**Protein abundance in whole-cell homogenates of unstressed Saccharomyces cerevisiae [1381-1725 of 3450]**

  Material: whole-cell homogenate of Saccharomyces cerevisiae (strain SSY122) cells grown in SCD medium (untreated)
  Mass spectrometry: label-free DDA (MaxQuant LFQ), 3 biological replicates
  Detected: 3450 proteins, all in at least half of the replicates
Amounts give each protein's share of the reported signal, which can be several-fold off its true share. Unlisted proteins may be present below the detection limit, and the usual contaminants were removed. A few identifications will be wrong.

| Rank | Gene name | Description | Abundance (ppm) |
| --- | --- | --- | --- |
| 1381 | SLT2 | Mitogen-activated protein kinase SLT2/MPK1 | 61 |
| 1382 | NSA1 | Ribosome biogenesis protein NSA1 | 61 |
| 1383 | YCR016W | Uncharacterized protein YCR016W | 61 |
| 1384 | PAN5 | 2-dehydropantoate 2-reductase | 61 |
| 1385 | SFH5 | Phosphatidylinositol transfer protein SFH5 | 61 |
| 1386 | PIM1 | Lon protease homolog, mitochondrial | 60 |
| 1387 | RRP6 | Exosome complex exonuclease RRP6 | 60 |
| 1388 | NUP57 | Nucleoporin NUP57 | 60 |
| 1389 | SNF1 | Carbon catabolite-derepressing protein kinase | 60 |
| 1390 | OM14 | Mitochondrial outer membrane protein OM14 | 60 |
| 1391 | ATG16 | Autophagy protein 16 | 60 |
| 1392 | POM152 | Nucleoporin POM152 | 60 |
| 1393 | COQ5 | 2-methoxy-6-polyprenyl-1,4-benzoquinol methylase, mitochondrial | 60 |
| 1394 | LSB3 | LAS seventeen-binding protein 3 | 60 |
| 1395 | UBP3 | Ubiquitin carboxyl-terminal hydrolase 3 | 60 |
| 1396 | OST2 | Dolichyl-diphosphooligosaccharide--protein glycosyltransferase subunit OST2 | 60 |
| 1397 | MRPL35 | Large ribosomal subunit protein mL38 | 60 |
| 1398 | COX5B | Cytochrome c oxidase subunit 5B, mitochondrial | 60 |
| 1399 | NMA111 | Pro-apoptotic serine protease NMA111 | 60 |
| 1400 | ARC18 | Actin-related protein 2/3 complex subunit 3 | 60 |
| 1401 | ABF1 | ARS-binding factor 1 | 60 |
| 1402 | KRE9 | Cell wall synthesis protein KRE9 | 60 |
| 1403 | RIM11 | Serine/threonine-protein kinase RIM11/MSD1 | 59 |
| 1404 | HEM3 | Porphobilinogen deaminase | 59 |
| 1405 | EMC4 | ER membrane protein complex subunit 4 | 59 |
| 1406 | REG1 | Resistance to glucose repression protein 1 | 59 |
| 1407 | PHO90 | Low-affinity phosphate transporter PHO90 | 59 |
| 1408 | CBF1 | Centromere-binding protein 1 | 58 |
| 1409 | MXR1 | Peptide methionine sulfoxide reductase | 58 |
| 1410 | YRR1 | Zinc finger transcription factor YRR1 | 58 |
| 1411 | SHS1 | Seventh homolog of septin 1 | 58 |
| 1412 | SMC2 | Structural maintenance of chromosomes protein 2 | 58 |
| 1413 | REB1 | DNA-binding protein REB1 | 58 |
| 1414 | TRM2 | tRNA (uracil(54)-C(5))-methyltransferase | 58 |
| 1415 | TED1 | Protein TED1 | 58 |
| 1416 | SNL1 | HSP70 co-chaperone SNL1 | 58 |
| 1417 | LEO1 | RNA polymerase-associated protein LEO1 | 58 |
| 1418 | YBR096W | Probable thioesterase YBR096W | 58 |
| 1419 | RFA3 | Replication factor A protein 3 | 58 |
| 1420 | SCD6 | Protein SCD6 | 58 |
| 1421 | YME1 | Mitochondrial inner membrane i-AAA protease supercomplex subunit YME1 | 57 |
| 1422 | BUD23 | 18S rRNA (guanine(1575)-N(7))-methyltransferase | 57 |
| 1423 | DYN2 | Dynein light chain 1, cytoplasmic | 57 |
| 1424 | RHO2 | GTP-binding protein RHO2 | 57 |
| 1425 | CSL4 | Exosome complex component CSL4 | 57 |
| 1426 | END3 | Actin cytoskeleton-regulatory complex protein END3 | 57 |
| 1427 | TYR1 | Prephenate dehydrogenase [NADP(+)] | 57 |
| 1428 | QNS1 | Glutamine-dependent NAD(+) synthetase | 57 |
| 1429 | MIC19 | MICOS complex subunit MIC19 | 57 |
| 1430 | RCL1 | rRNA processing protein RCL1 | 57 |
| 1431 | SCP1 | Transgelin | 57 |
| 1432 | EAP1 | Protein EAP1 | 57 |
| 1433 | PCC1 | EKC/KEOPS complex subunit PCC1 | 57 |
| 1434 | NMA1 | Nicotinamide/nicotinic acid mononucleotide adenylyltransferase 1 | 57 |
| 1435 | FAR8 | Factor arrest protein 8 | 57 |
| 1436 | MRPL8 | Large ribosomal subunit protein bL17m | 57 |
| 1437 | CHS5 | Chitin biosynthesis protein CHS5 | 57 |
| 1438 | NUC1 | Mitochondrial nuclease | 57 |
| 1439 | KEL3 | Kelch repeat-containing protein 3 | 56 |
| 1440 | TTI1 | TEL2-interacting protein 1 | 56 |
| 1441 | HEM13 | Oxygen-dependent coproporphyrinogen-III oxidase | 56 |
| 1442 | PUS7 | Multisubstrate pseudouridine synthase 7 | 56 |
| 1443 | YGR130C | Uncharacterized protein YGR130C | 56 |
| 1444 | PMR1 | Calcium-transporting ATPase 1 | 56 |
| 1445 | ATO3 | Ammonia transport outward protein 3 | 56 |
| 1446 | MNN1 | Alpha-1,3-mannosyltransferase MNN1 | 56 |
| 1447 | DJP1 | DnaJ-like protein 1 | 56 |
| 1448 | HPR1 | THO complex subunit HPR1 | 56 |
| 1449 | RIX7 | Ribosome biogenesis ATPase RIX7 | 56 |
| 1450 | YOL057W | Probable dipeptidyl peptidase 3 | 56 |
| 1451 | YFR006W | Uncharacterized peptidase YFR006W | 56 |
| 1452 | DIS3 | Exosome complex exonuclease DIS3 | 56 |
| 1453 | NIC96 | Nucleoporin NIC96 | 56 |
| 1454 | MSW1 | Tryptophan--tRNA ligase, mitochondrial | 56 |
| 1455 | RQC2 | Ribosome quality control complex subunit 2 | 56 |
| 1456 | PUS4 | tRNA pseudouridine synthase 4 | 56 |
| 1457 | CTF4 | DNA polymerase alpha-binding protein | 55 |
| 1458 | RSC9 | Chromatin structure-remodeling complex subunit RSC9 | 55 |
| 1459 | MRPL7 | Large ribosomal subunit protein uL5m | 55 |
| 1460 | PTC3 | Protein phosphatase 2C homolog 3 | 55 |
| 1461 | VTA1 | Vacuolar protein sorting-associated protein VTA1 | 55 |
| 1462 | RPC53 | DNA-directed RNA polymerase III subunit RPC4 | 55 |
| 1463 | RPB7 | DNA-directed RNA polymerase II subunit RPB7 | 55 |
| 1464 | TMA17 | Translation machinery-associated protein 17 | 55 |
| 1465 | CKA1 | Casein kinase II subunit alpha | 55 |
| 1466 | JJJ1 | J protein JJJ1 | 55 |
| 1467 | MRPL15 | Large ribosomal subunit protein mL57 | 54 |
| 1468 | SIT4 | Serine/threonine-protein phosphatase PP1-1 | 54 |
| 1469 | FAP7 | Adenylate kinase isoenzyme 6 homolog FAP7 | 54 |
| 1470 | YHR112C | Uncharacterized trans-sulfuration enzyme YHR112C | 54 |
| 1471 | NEO1 | Phospholipid-transporting ATPase NEO1 | 54 |
| 1472 | AAT1 | Aspartate aminotransferase, mitochondrial | 54 |
| 1473 | DNF1 | Phospholipid-transporting ATPase DNF1 | 54 |
| 1474 | MTR2 | mRNA transport regulator MTR2 | 54 |
| 1475 | RTG2 | Retrograde regulation protein 2 | 54 |
| 1476 | SUR2 | Sphingolipid C4-hydroxylase SUR2 | 54 |
| 1477 | YPR172W | Pyridoxamine 5'-phosphate oxidase homolog | 54 |
| 1478 | SPC2 | Signal peptidase complex subunit 2 | 54 |
| 1479 | RPC31 | DNA-directed RNA polymerase III subunit RPC7 | 54 |
| 1480 | ISW2 | ISWI chromatin-remodeling complex ATPase ISW2 | 54 |
| 1481 | CTR86 | Ataxin-10 homolog | 54 |
| 1482 | ENP2 | Ribosome biogenesis protein ENP2 | 54 |
| 1483 | DCS1 | m7GpppX diphosphatase | 54 |
| 1484 | NAT5 | N-alpha-acetyltransferase NAT5 | 53 |
| 1485 | TPS2 | Trehalose-phosphatase | 53 |
| 1486 | MGR2 | Protein MGR2 | 53 |
| 1487 | RFC2 | Replication factor C subunit 2 | 53 |
| 1488 | YRB2 | Ran-specific GTPase-activating protein 2 | 53 |
| 1489 | CIT2 | Citrate synthase, peroxisomal | 53 |
| 1490 | GIM4 | Prefoldin subunit 2 | 53 |
| 1491 | NCB2 | Negative cofactor 2 complex subunit beta | 53 |
| 1492 | LAC1 | Ceramide synthase LAC1 | 53 |
| 1493 | MPT5 | Suppressor protein MPT5 | 53 |
| 1494 | IMD2 | Inosine-5'-monophosphate dehydrogenase 2 | 53 |
| 1495 | ECM1 | Shuttling pre-60S factor ECM1 | 53 |
| 1496 | PPT1 | Serine/threonine-protein phosphatase T | 53 |
| 1497 | TRX3 | Thioredoxin-3, mitochondrial | 53 |
| 1498 | GCN3 | Translation initiation factor eIF2B subunit alpha | 53 |
| 1499 | CSE1 | Importin alpha re-exporter | 53 |
| 1500 | PTH2 | Peptidyl-tRNA hydrolase 2 | 53 |
| 1501 | RPC82 | DNA-directed RNA polymerase III subunit RPC3 | 53 |
| 1502 | EMC3 | ER membrane protein complex subunit 3 | 53 |
| 1503 | DID2 | Vacuolar protein-sorting-associated protein 46 | 53 |
| 1504 | UTR4 | Enolase-phosphatase E1 | 53 |
| 1505 | MRP21 | Small ribosomal subunit protein bS21m | 53 |
| 1506 | RTS1 | Serine/threonine-protein phosphatase 2A 56 kDa regulatory subunit delta isoform | 53 |
| 1507 | ALK1 | Serine/threonine-protein kinase Haspin homolog ALK1 | 52 |
| 1508 | REI1 | Cytoplasmic 60S subunit biogenesis factor REI1 | 52 |
| 1509 | YPR114W | Uncharacterized TLC domain-containing protein YPR114W | 52 |
| 1510 | PTM1 | Membrane protein PTM1 | 52 |
| 1511 | YOL098C | Uncharacterized protein YOL098C | 52 |
| 1512 | RSA3 | Ribosome assembly protein 3 | 52 |
| 1513 | RSM25 | Small ribosomal subunit protein mS23 | 52 |
| 1514 | LAP2 | Leucine aminopeptidase 2 | 52 |
| 1515 | RPF1 | Ribosome production factor 1 | 51 |
| 1516 | YLR126C | Putative glutamine amidotransferase YLR126C | 51 |
| 1517 | EDC3 | Enhancer of mRNA-decapping protein 3 | 51 |
| 1518 | DPH1 | 2-(3-amino-3-carboxypropyl)histidine synthase subunit 1 | 51 |
| 1519 | PXR1 | Protein PXR1 | 51 |
| 1520 | ATP11 | Protein ATP11, mitochondrial | 51 |
| 1521 | NOT5 | General negative regulator of transcription subunit 5 | 51 |
| 1522 | MDN1 | Midasin | 51 |
| 1523 | YGL117W | Uncharacterized protein YGL117W | 51 |
| 1524 | SYH1 | SMY2 homolog 2 | 51 |
| 1525 | MRPL13 | Large ribosomal subunit protein mL50 | 51 |
| 1526 | DBP8 | ATP-dependent RNA helicase DBP8 | 51 |
| 1527 | COX15 | Heme A synthase COX15 | 51 |
| 1528 | PPH22 | Serine/threonine-protein phosphatase PP2A-2 catalytic subunit | 51 |
| 1529 | UFD2 | E4 ubiquitin-protein ligase UFD2 | 50 |
| 1530 | RFC5 | Replication factor C subunit 5 | 50 |
| 1531 | RAT1 | 5'-3' exoribonuclease 2 | 50 |
| 1532 | MTD1 | Methylenetetrahydrofolate dehydrogenase [NAD(+)] | 50 |
| 1533 | RET1 | DNA-directed RNA polymerase III subunit RPC2 | 50 |
| 1534 | SVL3 | Styryl dye vacuolar localization protein 3 | 50 |
| 1535 | PWP2 | Periodic tryptophan protein 2 | 50 |
| 1536 | SIP5 | Protein SIP5 | 50 |
| 1537 | BRE1 | E3 ubiquitin-protein ligase BRE1 | 50 |
| 1538 | LIP5 | Lipoyl synthase, mitochondrial | 50 |
| 1539 | GPI16 | GPI transamidase component GPI16 | 50 |
| 1540 | SEC10 | Exocyst complex component SEC10 | 50 |
| 1541 | RRP17 | Ribosomal RNA-processing protein 17 | 50 |
| 1542 | UTP18 | U3 small nucleolar RNA-associated protein 18 | 50 |
| 1543 | TSC10 | 3-ketodihydrosphingosine reductase TSC10 | 50 |
| 1544 | MSS51 | Protein MSS51, mitochondrial | 50 |
| 1545 | ADE8 | Phosphoribosylglycinamide formyltransferase | 49 |
| 1546 | IMP4 | U3 small nucleolar ribonucleoprotein protein IMP4 | 49 |
| 1547 | ARP9 | Actin-like protein ARP9 | 49 |
| 1548 | NOC3 | Nucleolar complex-associated protein 3 | 49 |
| 1549 | NKP1 | Inner kinetochore subunit NKP1 | 49 |
| 1550 | AIM7 | Protein AIM7 | 49 |
| 1551 | TRM5 | tRNA (guanine(37)-N(1))-methyltransferase | 49 |
| 1552 | ICP55 | Intermediate cleaving peptidase 55 | 49 |
| 1553 | YJU3 | Monoglyceride lipase | 49 |
| 1554 | GYP6 | GTPase-activating protein GYP6 | 49 |
| 1555 | YMR178W | Uncharacterized protein YMR178W | 49 |
| 1556 | NSG1 | Protein NSG1 | 49 |
| 1557 | ACL4 | Assembly chaperone of RPL4 | 49 |
| 1558 | PGM2 | Phosphoglucomutase 2 | 49 |
| 1559 | STO1 | Nuclear cap-binding protein complex subunit 1 | 49 |
| 1560 | BNA3 | Probable kynurenine--oxoglutarate transaminase BNA3 | 49 |
| 1561 | CIR2 | Probable electron transfer flavoprotein-ubiquinone oxidoreductase, mitochondrial | 49 |
| 1562 | MYO1 | Myosin-1 | 49 |
| 1563 | DOP1 | Protein DOP1 | 49 |
| 1564 | RGA1 | Rho-type GTPase-activating protein 1 | 49 |
| 1565 | PCS60 | Oxalate--CoA ligase | 49 |
| 1566 | TRM10 | tRNA (guanine(9)-N1)-methyltransferase | 49 |
| 1567 | YNL208W | Uncharacterized protein YNL208W | 49 |
| 1568 | RRP40 | Exosome complex component RRP40 | 49 |
| 1569 | CDC53 | Cell division control protein 53 | 49 |
| 1570 | YKR018C | IML2-like protein YKR018C | 49 |
| 1571 | DUS3 | tRNA-dihydrouridine(47) synthase [NAD(P)(+)] | 49 |
| 1572 | SAM35 | Sorting assembly machinery 35 kDa subunit | 49 |
| 1573 | RPO31 | DNA-directed RNA polymerase III subunit RPC1 | 48 |
| 1574 | CWH41 | Mannosyl-oligosaccharide glucosidase | 48 |
| 1575 | PCT1 | Choline-phosphate cytidylyltransferase | 48 |
| 1576 | MAS1 | Mitochondrial-processing peptidase subunit beta | 48 |
| 1577 | DPH2 | 2-(3-amino-3-carboxypropyl)histidine synthase subunit 2 | 48 |
| 1578 | EPS1 | ER-retained PMA1-suppressing protein 1 | 48 |
| 1579 | GSH2 | Glutathione synthetase GSH2 | 48 |
| 1580 | YVH1 | Tyrosine-protein phosphatase YVH1 | 48 |
| 1581 | MOB1 | DBF2 kinase activator protein MOB1 | 48 |
| 1582 | ALG9 | Alpha-1,2-mannosyltransferase ALG9 | 48 |
| 1583 | EPT1 | Choline/ethanolaminephosphotransferase 1 | 48 |
| 1584 | SRB4 | Mediator of RNA polymerase II transcription subunit 17 | 48 |
| 1585 | PHO91 | Low-affinity phosphate transporter PHO91 | 48 |
| 1586 | OST3 | Dolichyl-diphosphooligosaccharide--protein glycosyltransferase subunit 3 | 48 |
| 1587 | MMS2 | Ubiquitin-conjugating enzyme variant MMS2 | 47 |
| 1588 | YRO2 | Protein YRO2 | 47 |
| 1589 | GLE2 | mRNA export factor GLE2 | 47 |
| 1590 | IPI1 | Pre-rRNA-processing protein IPI1 | 47 |
| 1591 | AIM23 | Altered inheritance of mitochondria protein 23, mitochondrial | 47 |
| 1592 | YDR476C | Uncharacterized protein YDR476C | 47 |
| 1593 | TMA64 | Translation machinery-associated protein 64 | 47 |
| 1594 | RRP8 | 25S rRNA (adenine(645)-N(1))-methyltransferase | 47 |
| 1595 | PTA1 | Pre-tRNA-processing protein PTA1 | 47 |
| 1596 | RFC1 | Replication factor C subunit 1 | 47 |
| 1597 | MRPL33 | Large ribosomal subunit protein uL30m | 47 |
| 1598 | PAF1 | RNA polymerase II-associated protein 1 | 47 |
| 1599 | DET1 | Broad-range acid phosphatase DET1 | 47 |
| 1600 | MRPL40 | Large ribosomal subunit protein uL24m | 47 |
| 1601 | GLO1 | Glyoxalase I | 47 |
| 1602 | SLF1 | Protein SLF1 | 47 |
| 1603 | EFG1 | rRNA-processing protein EFG1 | 47 |
| 1604 | MRPL3 | Large ribosomal subunit protein mL44 | 47 |
| 1605 | CBP3 | Protein CBP3, mitochondrial | 47 |
| 1606 | CDC28 | Cyclin-dependent kinase 1 | 47 |
| 1607 | DBP10 | ATP-dependent RNA helicase DBP10 | 47 |
| 1608 | GRE2 | NADPH-dependent methylglyoxal reductase GRE2 | 47 |
| 1609 | BRR1 | Pre-mRNA-splicing factor BRR1 | 47 |
| 1610 | YCK1 | Casein kinase I homolog 1 | 46 |
| 1611 | TMA23 | Protein TMA23 | 46 |
| 1612 | SFH1 | Chromatin structure-remodeling complex subunit SFH1 | 46 |
| 1613 | VAR1 | Small ribosomal subunit protein uS3m | 46 |
| 1614 | NAB3 | Nuclear polyadenylated RNA-binding protein 3 | 46 |
| 1615 | FAT1 | Very long-chain fatty acid transport protein | 46 |
| 1616 | PEX31 | Peroxisomal membrane protein PEX31 | 46 |
| 1617 | ERG24 | Delta(14)-sterol reductase ERG24 | 46 |
| 1618 | ERG7 | Lanosterol synthase ERG7 | 46 |
| 1619 | ATM1 | Iron-sulfur clusters transporter ATM1, mitochondrial | 46 |
| 1620 | KTR3 | Probable mannosyltransferase KTR3 | 46 |
| 1621 | PBP4 | Protein PBP4 | 46 |
| 1622 | UBC9 | SUMO-conjugating enzyme UBC9 | 46 |
| 1623 | MRPL22 | Large ribosomal subunit protein uL22m | 46 |
| 1624 | CAB5 | Dephospho-CoA kinase CAB5 | 46 |
| 1625 | MRP4 | Small ribosomal subunit protein uS2m | 45 |
| 1626 | RBD2 | Rhomboid-type serine protease 2 | 45 |
| 1627 | TYW1 | S-adenosyl-L-methionine-dependent tRNA 4-demethylwyosine synthase | 45 |
| 1628 | CTR9 | RNA polymerase-associated protein CTR9 | 45 |
| 1629 | NVJ2 | Nucleus-vacuole junction protein 2 | 45 |
| 1630 | POP2 | Poly(A) ribonuclease POP2 | 45 |
| 1631 | RGP1 | Guanine nucleotide exchange factor subunit RGP1 | 45 |
| 1632 | PHO8 | Repressible alkaline phosphatase | 45 |
| 1633 | TMA16 | Translation machinery-associated protein 16 | 45 |
| 1634 | MDH2 | Malate dehydrogenase, cytoplasmic | 45 |
| 1635 | BNA6 | Nicotinate-nucleotide pyrophosphorylase [carboxylating] | 45 |
| 1636 | ANP1 | Mannan polymerase II complex ANP1 subunit | 45 |
| 1637 | SPB4 | ATP-dependent rRNA helicase SPB4 | 45 |
| 1638 | IMG2 | Large ribosomal subunit protein mL49 | 45 |
| 1639 | IKI1 | Elongator complex protein 5 | 45 |
| 1640 | MRP49 | Large ribosomal subunit protein mL61 | 45 |
| 1641 | XPT1 | Xanthine phosphoribosyltransferase 1 | 45 |
| 1642 | MNN10 | Probable alpha-1,6-mannosyltransferase MNN10 | 45 |
| 1643 | DIG1 | Down-regulator of invasive growth 1 | 45 |
| 1644 | MRP51 | Small ribosomal subunit protein bS1m | 45 |
| 1645 | HRK1 | Serine/threonine-protein kinase HRK1 | 45 |
| 1646 | BUD21 | U3 small nucleolar RNA-associated protein 16 | 45 |
| 1647 | OSH6 | Oxysterol-binding protein homolog 6 | 45 |
| 1648 | GRH1 | GRASP65 homolog protein 1 | 44 |
| 1649 | ALG2 | Alpha-1,3/1,6-mannosyltransferase ALG2 | 44 |
| 1650 | ACK1 | Activator of C kinase protein 1 | 44 |
| 1651 | CKB1 | Casein kinase II subunit beta | 44 |
| 1652 | NUP157 | Nucleoporin NUP157 | 44 |
| 1653 | AIM21 | Altered inheritance of mitochondria protein 21 | 44 |
| 1654 | RRP45 | Exosome complex component RRP45 | 44 |
| 1655 | UBC6 | Ubiquitin-conjugating enzyme E2 6 | 44 |
| 1656 | PAP1 | Poly(A) polymerase | 44 |
| 1657 | STE2 | Pheromone alpha factor receptor | 44 |
| 1658 | ECM25 | Protein ECM25 | 44 |
| 1659 | VOA1 | V0 assembly protein 1 | 44 |
| 1660 | ROK1 | ATP-dependent RNA helicase ROK1 | 44 |
| 1661 | PIN4 | RNA-binding protein PIN4 | 44 |
| 1662 | NET1 | Nucleolar protein NET1 | 44 |
| 1663 | MRP7 | Large ribosomal subunit protein bL27m | 44 |
| 1664 | MRP13 | Small ribosomal subunit protein mS27 | 44 |
| 1665 | CWH43 | Protein CWH43 | 44 |
| 1666 | MET4 | Transcriptional activator of sulfur metabolism MET4 | 44 |
| 1667 | CBC2 | Nuclear cap-binding protein subunit 2 | 44 |
| 1668 | RSR1 | Ras-related protein RSR1 | 44 |
| 1669 | MCY1 | Putative mitochondrial cysteine synthase | 44 |
| 1670 | AVT1 | Vacuolar amino acid transporter 1 | 44 |
| 1671 | TAE1 | Alpha N-terminal protein methyltransferase 1 | 44 |
| 1672 | YML079W | Uncharacterized protein YML079W | 44 |
| 1673 | ADH5 | Alcohol dehydrogenase 5 | 43 |
| 1674 | EFM4 | Protein-lysine N-methyltransferase EFM4 | 43 |
| 1675 | ATF2 | Alcohol O-acetyltransferase 2 | 43 |
| 1676 | ALG12 | Dol-P-Man:Man(7)GlcNAc(2)-PP-Dol alpha-1,6-mannosyltransferase | 43 |
| 1677 | RFC3 | Replication factor C subunit 3 | 43 |
| 1678 | TIM21 | Mitochondrial import inner membrane translocase subunit TIM21 | 43 |
| 1679 | GPA1 | Guanine nucleotide-binding protein alpha-1 subunit | 43 |
| 1680 | PRX1 | Peroxiredoxin PRX1, mitochondrial | 43 |
| 1681 | TFG1 | Transcription initiation factor IIF subunit alpha | 43 |
| 1682 | REE1 | Regulation of enolase protein 1 | 43 |
| 1683 | BNA4 | Kynurenine 3-monooxygenase | 43 |
| 1684 | VPS29 | Vacuolar protein sorting-associated protein 29 | 43 |
| 1685 | MRPL32 | Large ribosomal subunit protein bL32m | 43 |
| 1686 | RFA2 | Replication factor A protein 2 | 43 |
| 1687 | COT1 | Vacuolar zinc transporter COT1 | 43 |
| 1688 | STF1 | F(1)-ATPase inhibitor STF1, mitochondrial | 43 |
| 1689 | CCA1 | CCA tRNA nucleotidyltransferase, mitochondrial | 43 |
| 1690 | CDC73 | Cell division control protein 73 | 43 |
| 1691 | SDS22 | Protein phosphatase 1 regulatory subunit SDS22 | 43 |
| 1692 | AKL1 | Serine/threonine-protein kinase AKL1 | 43 |
| 1693 | FOL1 | Folic acid synthesis protein FOL1 | 43 |
| 1694 | HEM12 | Uroporphyrinogen decarboxylase | 43 |
| 1695 | CEG1 | mRNA-capping enzyme subunit alpha | 43 |
| 1696 | MRPL49 | Large ribosomal subunit protein bL21m | 43 |
| 1697 | NMD2 | Nonsense-mediated mRNA decay protein 2 | 43 |
| 1698 | YRA2 | RNA annealing protein YRA2 | 43 |
| 1699 | NAR1 | Cytosolic Fe-S cluster assembly factor NAR1 | 43 |
| 1700 | YLR287C | Uncharacterized protein YLR287C | 43 |
| 1701 | NUP120 | Nucleoporin NUP120 | 42 |
| 1702 | RGI1 | Respiratory growth induced protein 1 | 42 |
| 1703 | FCF2 | rRNA-processing protein FCF2 | 42 |
| 1704 | GYP5 | GTPase-activating protein GYP5 | 42 |
| 1705 | TIM17 | Mitochondrial import inner membrane translocase subunit TIM17 | 42 |
| 1706 | NOC4 | Nucleolar complex protein 4 | 42 |
| 1707 | NUP145 | Nucleoporin NUP145 | 42 |
| 1708 | SUB1 | RNA polymerase II transcriptional coactivator SUB1 | 42 |
| 1709 | BFA1 | Mitotic check point protein BFA1 | 42 |
| 1710 | HUB1 | Ubiquitin-like modifier HUB1 | 42 |
| 1711 | MIC26 | MICOS subunit MIC26 | 42 |
| 1712 | BCH1 | Protein BCH1 | 42 |
| 1713 | RSM22 | Ribosome assembly protein RSM22, mitochondrial | 42 |
| 1714 | VPS4 | Vacuolar protein sorting-associated protein 4 | 42 |
| 1715 | HRB1 | Serine/arginine (SR)-type shuttling mRNA binding protein HRB1 | 42 |
| 1716 | GTT1 | Glutathione S-transferase 1 | 42 |
| 1717 | SUA7 | Transcription initiation factor IIB | 42 |
| 1718 | URE2 | Transcriptional regulator URE2 | 42 |
| 1719 | GEA1 | ARF guanine-nucleotide exchange factor 1 | 42 |
| 1720 | NRP1 | Putative RNA-binding protein involved in heterochromatin assembly | 42 |
| 1721 | MRS6 | Rab proteins geranylgeranyltransferase component A | 42 |
| 1722 | BDF1 | Bromodomain-containing factor 1 | 42 |
| 1723 | YOR283W | Broad-specificity phosphatase YOR283W | 41 |
| 1724 | CHD1 | Chromo domain-containing protein 1 | 41 |
| 1725 | MKC7 | Aspartic proteinase MKC7 | 41 |